== Mus musculus Fructose-1,6-bisphosphatase isozyme 2 (Fbp2) [P70695] ==

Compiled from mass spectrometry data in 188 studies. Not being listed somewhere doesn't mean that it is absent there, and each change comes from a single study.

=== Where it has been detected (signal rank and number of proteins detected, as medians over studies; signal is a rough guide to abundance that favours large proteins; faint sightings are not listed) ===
• small intestine [no. 320 of 5200 (3 studies, 260 to 450)]
• jejunum [no. 300 of 4500 (4 studies, 99 to 650)]
• large intestine [no. 450 of 7300 (1 study)]
• Paneth cells (Mus musculus with Salmonella enterica) [no. 360 of 4600 (1 study)]
• Paneth cells [no. 380 of 4600 (1 study)]
• cecum [no. 390 of 4200 (1 study)]
• intestine [no. 530 of 6000 (4 studies, 180 to 670)]
• proximal colon [no. 540 of 5900 (1 study)]
• submandibular gland [no. 470 of 3900 (1 study)]
• distal colon [no. 590 of 6000 (1 study)]
• gastrocnemius muscle [no. 400 of 2700 (7 studies, 160 to 560)]
• ileum [no. 470 of 3600 (2 studies, 380 to 560)]
• blastocyst [no. 510 of 4200 (5 studies, 360 to 570)]
• skeletal muscle [no. 480 of 3200 (16 studies, middle half 330 to 730)]
• triceps brachii muscle [no. 400 of 2000 (1 study)]
• muscle [no. 540 of 3500 (3 studies, 330 to 640)]
• tibialis anterior muscle [no. 400 of 1900 (4 studies, 250 to 520)]
• rectus femoris muscle [no. 480 of 2700 (1 study)]
• quadriceps muscle [no. 510 of 3100 (3 studies, 320 to 1200)]
• lacrimal gland [no. 360 of 1500 (1 study)]
• small intestine epithelium [no. 650 of 4200 (2 studies, 410 to 900)]
• stomach [no. 880 of 7700 (3 studies, 800 to 1400)]
• intestinal organoids [no. 680 of 4600 (3 studies, 420 to 900)]
• colon crypt stem cells [no. 410 of 1600 (1 study)]
• colon [no. 640 of 3300 (12 studies, middle half 550 to 690)]
• saliva [no. 600 of 2700 (1 study)]
• ileum (Mus musculus with Schistosoma mansoni) [no. 380 of 1100 (1 study)]
• mini-oocytes [no. 910 of 6000 (1 study)]
• colon tuft cells [no. 350 of 830 (1 study)]
• colon absorptive progenitor cells [no. 520 of 1600 (1 study)]
• intestinal juice [no. 250 of 360 (1 study)]
• right ventricle [no. 900 of 4800 (4 studies, 750 to 1200)]
• intestinal epithelial cells [no. 1200 of 7300 (1 study)]
• diaphragm [no. 1100 of 6100 (1 study)]
• extensor digitorum longus muscle [no. 820 of 3400 (2 studies, 790 to 860)]
• colon enterocytes [no. 570 of 1500 (1 study)]
• colonic mucus [no. 590 of 1500 (1 study)]
• germinal vesicle oocytes [no. 930 of 3800 (2 studies, 870 to 1000)]
• morula [no. 760 of 2400 (4 studies, 550 to 1400)]
• left ventricle [no. 1100 of 4700 (6 studies, 660 to 1300)]
• full-grown oocytes [no. 950 of 3200 (2 studies, 880 to 1000)]
• heart left ventricle [no. 1100 of 4600 (4 studies, 510 to 1500)]
• sublingual gland [no. 1100 of 3900 (1 study)]
• colon secretory progenitor cells [no. 580 of 1100 (1 study)]
• soleus muscle [no. 1100 of 4200 (7 studies, 470 to 1900)]
• oocytes and preimplantation embryos [no. 910 of 2600 (1 study)]
• bEnd.3 cells [no. 1400 of 5600 (1 study)]
• heart [no. 1200 of 3700 (29 studies, middle half 780 to 1400)]
• 1-cell embryo [no. 890 of 2000 (2 studies, 860 to 930)]
• 4-cell embryo [no. 920 of 2000 (3 studies, 880 to 1600)]
• 8-cell embryo [no. 890 of 1900 (4 studies, 690 to 1600)]
• 2-cell embryo [no. 940 of 1800 (2 studies, 890 to 980)]
• pancreas [no. 1900 of 7400 (2 studies, 1400 to 2400)]
• colon epithelial cells [no. 1500 of 4700 (5 studies, 1100 to 2600)]
• metaphase II oocytes [no. 910 of 1600 (1 study)]
• colon epithelium (Mus musculus with Citrobacter rodentium) [no. 1800 of 6300 (1 study)]
• kidney [no. 1700 of 5500 (22 studies, middle half 1400 to 2400)]
• brown adipose tissue [no. 1700 of 4600 (9 studies, middle half 1600 to 1900)]
• kidney tubules [no. 2000 of 6100 (2 studies, 1900 to 2100)]
• glomerulus [no. 2200 of 7200 (2 studies)]
• cardiomyocytes [no. 1900 of 5500 (3 studies, 680 to 3700)]
• kidney (Mus musculus with Mouse kidney parvovirus) [no. 1200 of 2100 (1 study)]
• MII oocytes [no. 1900 of 5200 (3 studies, 880 to 3100)]
• oocytes [no. 1700 of 3700 (3 studies, 1600 to 3700)]
• intestinal crypts [no. 1800 of 4100 (1 study)]
• heart infarct border zone [no. 1500 of 2900 (1 study)]
• late 2-cell embryo [no. 2200 of 5200 (2 studies, 1800 to 2700)]
• lung [no. 2300 of 5400 (8 studies, middle half 1800 to 3100)]
• blood plasma [no. 1600 of 2400 (1 study)]
• colon (Mus musculus with Citrobacter rodentium) [no. 2300 of 4700 (1 study)]
• late 1-cell embryo [no. 2500 of 5200 (2 studies, 1800 to 3200)]
• tendon [no. 2200 of 3600 (1 study)]
• adipose tissue [no. 3000 of 6500 (1 study)]
• subcutaneous adipose tissue [no. 2900 of 6200 (2 studies, 2100 to 3800)]
• gastruloids [no. 3000 of 5500 (1 study)]
• alveolar type 2 cells [no. 2500 of 3700 (1 study)]
• gastric epithelial cells [no. 2900 of 4400 (1 study)]
• epididymal white adipose tissue [no. 3000 of 4600 (2 studies, 2700 to 3300)]
• visceral adipose tissue [no. 4300 of 8700 (1 study)]
• MutuDC cells [no. 3700 of 6400 (1 study)]
• pancreatic islets [no. 4400 of 8500 (2 studies, 4100 to 4700)]
• bone marrow [no. 4500 of 7600 (2 studies, 2700 to 6200)]
• neuroblastoma tumor [no. 4800 of 8200 (2 studies, 4400 to 5100)]
• thoracic aorta [no. 5100 of 7900 (1 study)]

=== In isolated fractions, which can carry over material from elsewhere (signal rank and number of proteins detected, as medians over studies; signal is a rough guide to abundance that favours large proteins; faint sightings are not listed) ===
• small intestine, extracellular vesicles [no. 120 of 900 (1 study)]
• skeletal muscle, cytosol [no. 180 of 1500 (1 study)]
• gastrocnemius muscle, soluble fraction [no. 410 of 4300 (1 study)]
• skeletal muscle, soluble fraction [no. 360 of 3100 (1 study)]
• heart left ventricle, soluble fraction [no. 820 of 3800 (1 study)]

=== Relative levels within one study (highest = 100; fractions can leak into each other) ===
• blastocyst 100, morula 51, metaphase II oocytes 20, 8-cell embryo 18, down to germinal vesicle oocytes 15
• right ventricle 100, left ventricle 68, left atrium 5, right atrium 1
• blastocyst 100, morula 39, 8-cell embryo 29, 4-cell embryo 28, down to MII oocytes 23
• kidney 100, liver 16, brain 15
• skeletal muscle 100, large intestine 52, small intestine 45, heart 27, down to subcutaneous white adipose tissue 3
• sciatic nerve 100, dorsal root ganglion 27, paw skin 23

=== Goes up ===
• blastocyst vs full-grown oocyte, in blastocysts from C57BL/6J female x PWK/PhJ male mice, cultured in vitro from 8-cell embryos vs full-grown oocytes of C57BL/6J female mice: 4.6-fold (n=2)
• 2i + LIF medium vs serum + LIF medium, in 46C mouse embryonic stem cells: 5.6-fold (n=2)
• MCD knockout vs wild type, in heart of mice: 1.3-fold (n=3)
• db/db diabetes vs lean db/m, both treated with AAV9-GFP, in heart tissue of adult mice (db/m or db/db, C57BLKS/J background): 2.8-fold (n=4)
• differentiated enterocyte-like state (Wnt inhibition with IWP-2) vs crypt-like state (Wnt stimulation with CHIR99021), in mini-gut organoids grown from mouse Lgr5+ intestinal stem cells in Matrigel: 2.8-fold (n=3)
• differentiated (Wnt inhibition, IWP-2) vs crypt-like (Wnt stimulation, CHIR99021), in mini-gut organoids grown in Matrigel from mouse Lgr5+ intestinal stem cells: 2.7-fold (n=3)
• morula vs 8-cell embryo, in mouse oocytes and pre-implantation embryos, zona pellucida removed: 2.7-fold (n=2)
• postnatal day 5 vs day 2, in oocytes isolated from mouse ovaries: 1.5-fold (n=6)
• postnatal day 10 vs day 5, in oocytes isolated from mouse ovaries: 1.6-fold (n=6)

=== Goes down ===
• voluntary wheel running vs sedentary, male mice at ZT4, in biceps femoris muscle of young mice: 1.9-fold (n=3)
• voluntary wheel running vs sedentary, female mice at ZT4, in biceps femoris muscle of young mice: 2-fold (n=3)
• voluntary wheel running vs sedentary, female mice at ZT16, in biceps femoris muscle of young mice: 1.6-fold (n=3)
• FOXO inhibitor vs none, both with L-carnitine under mTOR inhibitor for 5 days, in single pre-implantation mouse embryos: 1.6-fold (n=5)
• epithelial Dhps deletion vs floxed control, both infected with Citrobacter rodentium, in isolated colonic epithelial cells of mice: 2.2-fold (n=3)
• wild-type C. rodentium-attached cells (6 dpi) vs uninfected, in EpCAM+ colonic epithelial cells sorted from distal colon of C57BL/6 mice: 3.1-fold (n=3)
• CRM12 C. rodentium-attached cells (6 dpi) vs uninfected, in EpCAM+ colonic epithelial cells sorted from distal colon of C57BL/6 mice: 2.8-fold (n=3)
• C. rodentium-attached vs non-attached cells, CRM12 infection at 6 dpi, in EpCAM+ colonic epithelial cells sorted from distal colon of C57BL/6 mice: 1.3-fold (n=3)
• 48 h of epiblast-like cell induction vs untreated, in mouse embryonic stem cells (E14TG2a) differentiated towards epiblast-like cells: 5.2-fold (n=4)
• 72 h of epiblast-like cell induction vs untreated, in mouse embryonic stem cells (E14TG2a) differentiated towards epiblast-like cells: 8.5-fold (n=4)
• voluntary wheel running vs sedentary, male mice at ZT4, in gastrocnemius muscle of young mice: 1.8-fold (n=3)
• 48 h vs 0 h, in mouse embryonic stem cell-derived gastruloids: 2.2-fold (n=3)
• 72 h vs 0 h, in mouse embryonic stem cell-derived gastruloids: quantified only in 0 h (n=3)
• 120 h vs 0 h, in mouse embryonic stem cell-derived gastruloids: quantified only in 0 h (n=3)
• medium from Atg7 knockout adipocytes vs medium from wild type adipocytes, both on high-fat diet, in medium conditioned for 24 h by gonadal white adipose tissue adipocytes from high-fat-diet-fed mice: 2.8-fold (n=4)
• Bud23 knockout (Mck-Cre) vs Cre-negative littermate control, in hearts of 26-day-old Bud23 fl/fl mice: 2.7-fold (n=3)
• cardiac-specific Cox10 knockout vs wild type, in heart of young mice: 1.9-fold (n=5)
• Rbm20-R636Q homozygous (DCM) vs wild type, both given PBS, in hearts of mice: 2-fold (n=4)
• Rbm20 P635L knock-in vs wild type, in NP-40 soluble fraction of left ventricles of 14-17 week old mice: 1.6-fold (n=6)
• Rbm20 R636Q knock-in vs wild type, in NP-40 soluble fraction of left ventricles of 14-17 week old mice: 1.4-fold (n=6)
• cardiomyocyte Rhot1/2 knockout vs control, at 4 weeks of age, in left ventricular heart tissue of mice with cardiomyocyte-selective Rhot1/2 deletion or controls: 1.4-fold (n=6)
• wild-type Citrobacter rodentium infection vs uninfected, in intestinal epithelial cells isolated from the colon of mice: 2.1-fold (n=2)
• liver-specific Uox knockout vs control, in kidney of mice with hepatocyte-specific Uox deletion and control mice: 1.9-fold (n=6)
• voluntary wheel running vs sedentary, male mice at ZT4, in quadriceps muscle of young mice: 1.9-fold (n=3)
• voluntary wheel running vs sedentary, female mice at ZT16, in quadriceps muscle of young mice: 1.9-fold (n=3)
• Pkp2 conditional knockout vs control, in right ventricle of mice: 1.7-fold (n=5)
• chronic hypoxia vs standard chow diet (normoxia), in right ventricle of adult mice: 1.6-fold (n=4)
• p300/CBP double knockout (day 5) vs wild type, in tibialis anterior skeletal muscle of adult mice: 1.4-fold (n=3)
• hypergravity (3 g) vs normal gravity (1 g), in soleus muscle of adult male C57BL/6J mice: 2.4-fold (n=5)

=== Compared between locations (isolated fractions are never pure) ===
• secretory progenitors and deep crypt secretory cells vs stem cells, in Mus musculus: 1.6-fold lower (n=3)
• tuft cells vs secretory progenitors and deep crypt secretory cells, in Mus musculus: 1.8-fold higher (n=3)
• kidney vs brain, in Mus musculus: 6.5-fold higher (n=2)
• left atrium vs left ventricle, in heart tissue of mice: 14-fold lower (n=3)
• lung vs kidney, in Mus musculus: quantified only in kidney (n=3)
• right atrium vs right ventricle, in heart tissue of mice: 110-fold lower (n=3)